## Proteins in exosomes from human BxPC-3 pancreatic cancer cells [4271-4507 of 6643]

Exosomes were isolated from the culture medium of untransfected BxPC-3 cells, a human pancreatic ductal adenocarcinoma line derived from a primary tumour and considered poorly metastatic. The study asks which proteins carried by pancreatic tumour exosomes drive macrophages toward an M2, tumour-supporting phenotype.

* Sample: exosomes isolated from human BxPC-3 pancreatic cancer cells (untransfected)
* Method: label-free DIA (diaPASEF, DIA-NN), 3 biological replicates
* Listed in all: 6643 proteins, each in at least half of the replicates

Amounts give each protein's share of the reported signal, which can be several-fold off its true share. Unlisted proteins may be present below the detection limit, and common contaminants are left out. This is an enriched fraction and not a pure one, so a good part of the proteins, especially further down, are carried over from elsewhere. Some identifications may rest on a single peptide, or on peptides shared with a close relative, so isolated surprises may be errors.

rank	gene	protein_name	amount (ppm)	seen_in
4271	CDC42BPB	Serine/threonine-protein kinase MRCK beta	24	3/3
4272	KCNN2	Small conductance calcium-activated potassium channel protein 2	24	3/3
4273	SLC25A4	ADP/ATP translocase 1	24	3/3
4274	TMEM181	Transmembrane protein 181	24	3/3
4275	TMEM87B	Transmembrane protein 87B	24	3/3
4276	RPRD2	Regulation of nuclear pre-mRNA domain-containing protein 2	24	3/3
4277	PIK3CG	Phosphatidylinositol 4,5-bisphosphate 3-kinase catalytic subunit gamma isoform	24	3/3
4278	MED8	Mediator of RNA polymerase II transcription subunit 8	24	3/3
4279	SETDB1	Histone-lysine N-methyltransferase SETDB1	24	3/3
4280	FAP	Prolyl endopeptidase FAP	24	3/3
4281	PDE5A	cGMP-specific 3',5'-cyclic phosphodiesterase	24	3/3
4282	B3GNT2	N-acetyllactosaminide beta-1,3-N-acetylglucosaminyltransferase 2	24	3/3
4283	RGS10	Regulator of G-protein signaling 10	24	3/3
4284	GTF2E1	General transcription factor IIE subunit 1	24	3/3
4285	DDA1	DET1- and DDB1-associated protein 1	24	2/3
4286	BMI1	Polycomb complex protein BMI-1	24	3/3
4287	PITHD1	PITH domain-containing protein 1	24	3/3
4288	CEP290	Centrosomal protein of 290 kDa	24	3/3
4289	RELT	Tumor necrosis factor receptor superfamily member 19L	24	3/3
4290	TEX10	Testis-expressed protein 10	24	3/3
4291	COMMD7	COMM domain-containing protein 7	24	3/3
4292	STARD10	START domain-containing protein 10	24	3/3
4293	FLNC	Filamin-C	24	3/3
4294	DBT	Lipoamide acyltransferase component of branched-chain alpha-keto acid dehydrogenase complex, mitochondrial	24	3/3
4295	NR3C1	Glucocorticoid receptor	24	3/3
4296	ZWILCH	Protein zwilch homolog	24	3/3
4297	CXCL8	Interleukin-8	24	3/3
4298	ARID1B	AT-rich interactive domain-containing protein 1B	24	3/3
4299	TTC38	Tetratricopeptide repeat protein 38	24	3/3
4300	RICTOR	Rapamycin-insensitive companion of mTOR	24	3/3
4301	KLC2	Kinesin light chain 2	24	3/3
4302	ITPRID2	Protein ITPRID2	24	3/3
4303	MIB1	E3 ubiquitin-protein ligase MIB1	24	3/3
4304	ORC5	Origin recognition complex subunit 5	24	3/3
4305	GHDC	GH3 domain-containing protein	24	3/3
4306	MRPL45	Large ribosomal subunit protein mL45	24	3/3
4307	RILPL2	RILP-like protein 2	24	3/3
4308	TSC1	Hamartin	24	3/3
4309	SNAPIN	SNARE-associated protein Snapin	23	3/3
4310	TRAF1	TNF receptor-associated factor 1	23	3/3
4311	RPS29	Small ribosomal subunit protein uS14	23	3/3
4312	BACC1	BPTF-associated chromatin complex component 1	23	3/3
4313	ZNF219	Zinc finger protein 219	23	3/3
4314	FNTB	Protein farnesyltransferase subunit beta	23	3/3
4315	ANGPTL2	Angiopoietin-related protein 2	23	3/3
4316	MSH3	DNA mismatch repair protein Msh3	23	3/3
4317	SPINT1	Kunitz-type protease inhibitor 1	23	3/3
4318	TASOR	Protein TASOR	23	3/3
4319	INTS4	Integrator complex subunit 4	23	3/3
4320	SVIP	Small VCP/p97-interacting protein	23	3/3
4321	IBA57	Iron-sulfur cluster assembly factor IBA57, mitochondrial	23	3/3
4322	TRIP11	Thyroid receptor-interacting protein 11	23	3/3
4323	SBF1	Myotubularin-related protein 5	23	3/3
4324	CACNA2D1	Voltage-dependent calcium channel subunit alpha-2/delta-1	23	3/3
4325	SPARCL1	SPARC-like protein 1	23	3/3
4326	ADD1	Alpha-adducin	23	3/3
4327	LPIN3	Phosphatidate phosphatase LPIN3	23	3/3
4328	APOBEC3G	DNA dC->dU-editing enzyme APOBEC-3G	23	3/3
4329	ELAC2	Zinc phosphodiesterase ELAC protein 2	23	3/3
4330	LYRM7	Complex III assembly factor LYRM7	23	3/3
4331	ATRIP	ATR-interacting protein	23	3/3
4332	RAB43	Ras-related protein Rab-43	23	3/3
4333	CHMP7	Charged multivesicular body protein 7	23	3/3
4334	PHF10	PHD finger protein 10	23	3/3
4335	MRPS22	Small ribosomal subunit protein mS22	23	3/3
4336	GMEB2	Glucocorticoid modulatory element-binding protein 2	23	3/3
4337	APOBEC3B	DNA dC->dU-editing enzyme APOBEC-3B	23	3/3
4338	ALDH6A1	Methylmalonate-semialdehyde/malonate-semialdehyde dehydrogenase [acylating], mitochondrial	23	3/3
4339	LRRC8D	Volume-regulated anion channel subunit LRRC8D	23	3/3
4340	CEP170	Centrosomal protein of 170 kDa	23	3/3
4341	COL6A2	Collagen alpha-2(VI) chain	23	3/3
4342	MPP2	MAGUK p55 subfamily member 2	23	3/3
4343	LILRB2	Leukocyte immunoglobulin-like receptor subfamily B member 2	23	3/3
4344	XYLT2	Xylosyltransferase 2	23	3/3
4345	SYVN1	E3 ubiquitin-protein ligase synoviolin	23	3/3
4346	SHBG	Sex hormone-binding globulin	23	3/3
4347	BAZ2A	Bromodomain adjacent to zinc finger domain protein 2A	23	3/3
4348	GOSR1	Golgi SNAP receptor complex member 1	23	3/3
4349	HECTD3	E3 ubiquitin-protein ligase HECTD3	23	3/3
4350	INTS14	Integrator complex subunit 14	23	3/3
4351	MRPL50	Large ribosomal subunit protein mL50	23	3/3
4352	POLDIP3	Polymerase delta-interacting protein 3	23	3/3
4353	NELFB	Negative elongation factor B	23	3/3
4354	HIRIP3	HIRA-interacting protein 3	23	3/3
4355	FANCI	Fanconi anemia group I protein	23	3/3
4356	NUDT2	Bis(5'-nucleosyl)-tetraphosphatase [asymmetrical]	23	3/3
4357	HNMT	Histamine N-methyltransferase	23	3/3
4358	EPB41L1	Band 4.1-like protein 1	23	3/3
4359	ZPR1	Zinc finger protein ZPR1	23	3/3
4360	TOMM20	Mitochondrial import receptor subunit TOM20 homolog	23	3/3
4361	CLASRP	CLK4-associating serine/arginine rich protein	23	3/3
4362	TRMT1L	tRNA (guanine(27)-N(2))-dimethyltransferase	23	3/3
4363	PLEKHO1	Pleckstrin homology domain-containing family O member 1	23	3/3
4364	COX17	Cytochrome c oxidase copper chaperone	23	3/3
4365	CXorf38	Uncharacterized protein CXorf38	23	3/3
4366	GTF2H2	General transcription factor IIH subunit 2	23	3/3
4367	L3HYPDH	Trans-3-hydroxy-L-proline dehydratase	23	3/3
4368	NCKAP1	Nck-associated protein 1	23	3/3
4369	ANKLE2	Ankyrin repeat and LEM domain-containing protein 2	23	3/3
4370	RAI14	Ankycorbin	23	3/3
4371	CNNM3	Metal transporter CNNM3	23	3/3
4372	THNSL1	Threonine synthase-like 1	23	3/3
4373	PLXDC2	Plexin domain-containing protein 2	23	3/3
4374	CDC42SE1	CDC42 small effector protein 1	23	3/3
4375	FMR1	Fragile X messenger ribonucleoprotein 1	23	3/3
4376	SNX8	Sorting nexin-8	23	3/3
4377	PNPLA6	Patatin-like phospholipase domain-containing protein 6	23	3/3
4378	MAP7D1	MAP7 domain-containing protein 1	23	3/3
4379	DNAJC6	Auxilin	23	2/3
4380	CD93	Complement component C1q receptor	23	3/3
4381	ECI2	Enoyl-CoA delta isomerase 2	23	3/3
4382	PSD4	PH and SEC7 domain-containing protein 4	23	3/3
4383	EFCAB14	EF-hand calcium-binding domain-containing protein 14	23	3/3
4384	UBXN7	UBX domain-containing protein 7	23	3/3
4385	GEMIN8	Gem-associated protein 8	23	3/3
4386	RSBN1L	Lysine-specific demethylase RSBN1L	23	3/3
4387	FOXRED1	FAD-dependent oxidoreductase domain-containing protein 1	23	3/3
4388	ATP8B4	Probable phospholipid-transporting ATPase IM	23	3/3
4389	PRXL2B	Prostamide/prostaglandin F synthase	23	3/3
4390	HMOX1	Heme oxygenase 1	23	3/3
4391	ZNF800	Zinc finger protein 800	23	3/3
4392	PCNP	PEST proteolytic signal-containing nuclear protein	23	3/3
4393	ELOVL5	Very long chain fatty acid elongase 5	23	3/3
4394	AGFG2	Arf-GAP domain and FG repeat-containing protein 2	23	3/3
4395	CSNK1D	Casein kinase I isoform delta	23	3/3
4396	NOP14	Nucleolar protein 14	23	3/3
4397	WAPL	Wings apart-like protein homolog	23	3/3
4398	LRMDA	Leucine rich melanocyte differentiation associated	23	3/3
4399	MINDY1	Ubiquitin carboxyl-terminal hydrolase MINDY-1	23	3/3
4400	RBX1	E3 ubiquitin-protein ligase RBX1	23	3/3
4401	CCN2	CCN family member 2	22	3/3
4402	COX6B1	Cytochrome c oxidase subunit 6B1	22	3/3
4403	TNFRSF10B	Tumor necrosis factor receptor superfamily member 10B	22	3/3
4404	SRPK2	SRSF protein kinase 2	22	3/3
4405	MSRB2	Methionine-R-sulfoxide reductase B2, mitochondrial	22	3/3
4406	NMUR1	Neuromedin-U receptor 1	22	3/3
4407	SLC41A2	Solute carrier family 41 member 2	22	3/3
4408	DPM3	Dolichol-phosphate mannosyltransferase subunit 3	22	3/3
4409	CYP2S1	Cytochrome P450 2S1	22	3/3
4410	KIF3A	Kinesin-like protein KIF3A	22	3/3
4411	DENND1C	DENN domain-containing protein 1C	22	3/3
4412	MRPS28	Small ribosomal subunit protein bS1m	22	3/3
4413	WTAP	Pre-mRNA-splicing regulator WTAP	22	3/3
4414	TRAPPC2	Trafficking protein particle complex subunit 2	22	3/3
4415	WASL	Actin nucleation-promoting factor WASL	22	3/3
4416	CRELD2	Protein disulfide isomerase CRELD2	22	3/3
4417	KTI12	Protein KTI12 homolog	22	3/3
4418	NUP35	Nucleoporin NUP35	22	3/3
4419	PPM1L	Protein phosphatase 1L	22	3/3
4420	TPRKB	EKC/KEOPS complex subunit TPRKB	22	3/3
4421	FAM133A	Protein FAM133A	22	3/3
4422	SLC9A1	Sodium/hydrogen exchanger 1	22	3/3
4423	EIF2D	Eukaryotic translation initiation factor 2D	22	3/3
4424	MRPL44	Large ribosomal subunit protein mL44	22	3/3
4425	C1R	Complement C1r subcomponent	22	3/3
4426	ASAP2	Arf-GAP with SH3 domain, ANK repeat and PH domain-containing protein 2	22	3/3
4427	CTBS	Di-N-acetylchitobiase	22	3/3
4428	RRM2	Ribonucleoside-diphosphate reductase subunit M2	22	3/3
4429	ASMTL	Probable bifunctional dTTP/UTP pyrophosphatase/methyltransferase protein	22	3/3
4430	KIAA2013	Uncharacterized protein KIAA2013	22	3/3
4431	DENND3	DENN domain-containing protein 3	22	3/3
4432	HELZ	Probable helicase with zinc finger domain	22	3/3
4433	EDEM3	ER degradation-enhancing alpha-mannosidase-like protein 3	22	3/3
4434	CLIP2	CAP-Gly domain-containing linker protein 2	22	3/3
4435	CPNE7	Copine-7	22	3/3
4436	XPO4	Exportin-4	22	3/3
4437	CNKSR2	Connector enhancer of kinase suppressor of ras 2	22	3/3
4438	AP1S1	AP-1 complex subunit sigma-1A	22	3/3
4439	UBE2C	Ubiquitin-conjugating enzyme E2 C	22	3/3
4440	KDM2B	Lysine-specific demethylase 2B	22	3/3
4441	PRIM1	DNA primase small subunit	22	3/3
4442	ZFAND2B	AN1-type zinc finger protein 2B	22	3/3
4443	NDUFB8	NADH dehydrogenase [ubiquinone] 1 beta subcomplex subunit 8, mitochondrial	22	2/3
4444	MEF2C	Myocyte-specific enhancer factor 2C	22	3/3
4445	PRRC2A	Protein PRRC2A	22	3/3
4446	WASF1	Actin-binding protein WASF1	22	3/3
4447	PDLIM2	PDZ and LIM domain protein 2	22	3/3
4448	CHTF18	Chromosome transmission fidelity protein 18 homolog	22	3/3
4449	CHAD	Chondroadherin	22	3/3
4450	COQ7	NADPH-dependent 3-demethoxyubiquinone 3-hydroxylase, mitochondrial	22	3/3
4451	TOR1A	Torsin-1A	22	3/3
4452	STARD3NL	STARD3 N-terminal-like protein	22	3/3
4453	BDH2	Dehydrogenase/reductase SDR family member 6	22	3/3
4454	MT-ND4	NADH-ubiquinone oxidoreductase chain 4	22	3/3
4455	H6PD	GDH/6PGL endoplasmic bifunctional protein	22	3/3
4456	COG4	Conserved oligomeric Golgi complex subunit 4	22	3/3
4457	RETREG3	Reticulophagy regulator 3	22	3/3
4458	APPL2	DCC-interacting protein 13-beta	22	3/3
4459	CCDC51	Mitochondrial potassium channel	22	2/3
4460	AGK	Acylglycerol kinase, mitochondrial	22	3/3
4461	TRAPPC10	Trafficking protein particle complex subunit 10	22	3/3
4462	WIZ	Protein Wiz	22	3/3
4463	CDK12	Cyclin-dependent kinase 12	22	3/3
4464	ERLEC1	Endoplasmic reticulum lectin 1	22	3/3
4465	CA3	Carbonic anhydrase 3	22	3/3
4466	CEP97	Centrosomal protein of 97 kDa	22	3/3
4467	ATP2A3	Sarcoplasmic/endoplasmic reticulum calcium ATPase 3	22	3/3
4468	REEP4	Receptor expression-enhancing protein 4	22	3/3
4469	ZNF384	Zinc finger protein 384	22	3/3
4470	POLR3E	DNA-directed RNA polymerase III subunit RPC5	22	3/3
4471	NSD1	Histone-lysine N-methyltransferase, H3 lysine-36 specific	22	3/3
4472	MYRF	Myelin regulatory factor	22	2/3
4473	GNA12	Guanine nucleotide-binding protein subunit alpha-12	22	3/3
4474	TLR6	Toll-like receptor 6	22	3/3
4475	TFE3	Transcription factor E3	22	3/3
4476	STX17	Syntaxin-17	22	3/3
4477	MGMT	Methylated-DNA--protein-cysteine methyltransferase	22	3/3
4478	RPS6KA4	Ribosomal protein S6 kinase alpha-4	22	3/3
4479	MORF4L1	Mortality factor 4 like 1	22	3/3
4480	TRAPPC6B	Trafficking protein particle complex subunit 6B	22	3/3
4481	CDK9	Cyclin-dependent kinase 9	22	3/3
4482	MTM1	Myotubularin	22	3/3
4483	MFAP3L	Microfibrillar-associated protein 3-like	22	3/3
4484	SGTB	Small glutamine-rich tetratricopeptide repeat-containing protein beta	22	3/3
4485	COA7	Cytochrome c oxidase assembly factor 7	22	3/3
4486	PHF21A	PHD finger protein 21A	22	2/3
4487	RNASEL	2-5A-dependent ribonuclease	22	3/3
4488	UCKL1	Uridine-cytidine kinase-like 1	22	3/3
4489	YIPF6	Protein YIPF6	22	3/3
4490	COG8	Conserved oligomeric Golgi complex subunit 8	22	3/3
4491	PPP1R18	Phostensin	22	3/3
4492	UTP25	U3 small nucleolar RNA-associated protein 25 homolog	22	3/3
4493	SELENOI	Ethanolaminephosphotransferase 1	22	3/3
4494	CHAF1A	Chromatin assembly factor 1 subunit A	22	3/3
4495	ACP2	Lysosomal acid phosphatase	22	3/3
4496	RSBN1	Lysine-specific demethylase 9	22	3/3
4497	TBC1D1	TBC1 domain family member 1	22	3/3
4498	TNFSF9	Tumor necrosis factor ligand superfamily member 9	22	3/3
4499	INPP4A	Inositol polyphosphate-4-phosphatase type I A	22	3/3
4500	CISD1	CDGSH iron-sulfur domain-containing protein 1	22	3/3
4501	DCUN1D1	DCN1-like protein 1	22	3/3
4502	GOLGA3	Golgin subfamily A member 3	22	3/3
4503	EZH2	Histone-lysine N-methyltransferase EZH2	21	3/3
4504	FTSJ1	tRNA (cytidine(32)/guanosine(34)-2'-O)-methyltransferase	21	3/3
4505	CHURC1	Protein Churchill	21	3/3
4506	RNF113A	E3 ubiquitin-protein ligase RNF113A	21	3/3
4507	RNF2	E3 ubiquitin-protein ligase RING2	21	3/3